COL14A1, Collagen alpha-1(XIV) chain, Sus scrofa [A0A480I6I0]

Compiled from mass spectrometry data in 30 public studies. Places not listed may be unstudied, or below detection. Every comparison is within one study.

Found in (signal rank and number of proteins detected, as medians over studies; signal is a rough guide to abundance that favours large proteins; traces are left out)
• endometrium  #8 of 5100 (1 study)
• small intestine submucosa  #12 of 1300 (1 study)
• vocal fold  #20 of 1600 (1 study)
• longissimus dorsi muscle  #37 of 5100 (1 study)
• breast  #30 of 2200 (1 study)
• left atrium  #83 of 5200 (1 study)
• lung  #120 of 4200 (2 studies, 88 to 160)
• right atrium  #160 of 5200 (1 study)
• lung lower lobe  #130 of 3200 (1 study)
• lung upper lobe  #150 of 2900 (1 study)
• artery  #140 of 2100 (1 study)
• articular cartilage  #72 of 520 (1 study)
• right ventricle  #240 of 5000 (1 study)
• left ventricle  #370 of 5000 (1 study)
• fermented sausage (Sus scrofa with Lactococcus lactis)  #280 of 1900 (1 study)
• skeletal muscle  #290 of 1900 (2 studies, 190 to 380)
• lung  #560 of 4600 (1 study)
• pancreas  #710 of 6500 (2 studies, 500 to 910)
• heart  #420 of 1400 (1 study)
• kidney  #710 of 3300 (1 study)
• jejunum  #510 of 1300 (1 study)
• jejunum (Sus scrofa domesticus with Porcine epidemic diarrhea virus)  #510 of 1300 (1 study)
• liver  #960 of 3700 (2 studies, 660 to 1300)
• heart left ventricle  #780 of 2400 (2 studies, 500 to 1000)
• cerebrospinal fluid  #480 of 740 (1 study)
• blood plasma  #640 of 1000 (1 study)
• heart  #970 of 2400 (1 study)
• caudate nucleus  #1700 of 5100 (1 study)
• cecum  #1600 of 3500 (1 study)
• cerebral cortex  #2100 of 4600 (1 study)
• proximal colon  #2100 of 3500 (1 study)
• duodenum  #2400 of 3500 (1 study)
• pancreatic ductal organoids  #4000 of 8300 (1 study)
• anterior pituitary cells  #3900 of 6400 (1 study)

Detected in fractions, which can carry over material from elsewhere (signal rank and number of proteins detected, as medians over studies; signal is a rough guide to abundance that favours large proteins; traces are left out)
• breast, decellularized extracellular matrix  #12 of 1300 (1 study)
• artery, decellularized extracellular matrix  #44 of 2400 (1 study)
• small intestine, extracellular matrix  #37 of 700 (1 study)
• stomach, extracellular matrix  #42 of 560 (1 study)
• adrenal cortex, extracellular matrix  #16 of 72 (1 study)
• small intestine, decellularized extracellular matrix  #38 of 320 (1 study)
• stomach, decellularized extracellular matrix  #50 of 310 (1 study)
• heart, extracellular matrix  #75 of 530 (1 study)

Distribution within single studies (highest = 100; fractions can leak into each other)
• left atrium 100, right atrium 67, right ventricle 38, left ventricle 21

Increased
• skeletal muscle (tibialis cranialis) of 3.5-month-old pigs | Duchenne muscular dystrophy model (DMD exon 52 deletion) vs wild type | 2.5× (n=3)

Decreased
• longissimus dorsi muscle of small-body Lijiang pigs | 6 months vs 0 months old, small-body Lijiang pigs | 5.5× (n=3)

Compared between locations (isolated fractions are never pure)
• heart tissue biopsies of pigs | left atrium vs left ventricle | 4.8× higher (n=3)